# UTP15 U3 small nucleolar RNA-associated protein 15 homolog, Bos taurus

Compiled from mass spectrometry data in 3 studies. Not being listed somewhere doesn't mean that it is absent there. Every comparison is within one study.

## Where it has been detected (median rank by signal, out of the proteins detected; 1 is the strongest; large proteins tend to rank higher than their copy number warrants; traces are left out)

* granulosa cells: #2100 of 4100 (1 study)
* MDBK cells (Bos taurus with Caprine alphaherpesvirus 1): #2100 of 3100 (1 study)
* myoblasts: #2600 of 4800 (1 study)

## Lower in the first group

* conventional differentiation medium vs undifferentiated myoblasts in myoblast medium — primary bovine myoblast lines derived from skeletal muscle and expanded in culture — 1.6x (n=2)